# Microtubule-associated protein 1 light chain 3 alpha (MAP1LC3A) in Bos taurus

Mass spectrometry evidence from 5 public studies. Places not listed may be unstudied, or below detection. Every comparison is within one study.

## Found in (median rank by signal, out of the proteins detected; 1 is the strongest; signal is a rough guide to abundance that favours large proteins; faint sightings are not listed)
myoblasts	no. 410 of 4800 (1 study)
vitreous humor	no. 450 of 1200 (1 study)
endometrial epithelial cells	no. 1100 of 1700 (1 study)
arcuate nucleus	no. 2200 of 4300 (1 study)

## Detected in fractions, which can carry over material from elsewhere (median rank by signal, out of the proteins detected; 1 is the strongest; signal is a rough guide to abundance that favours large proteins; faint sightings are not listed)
rod outer segments, membranes	no. 380 of 2900 (1 study)

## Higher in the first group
primary bovine myoblast lines derived from skeletal muscle and expanded in culture | conventional differentiation medium vs undifferentiated myoblasts in myoblast medium | 2.5× (n=2)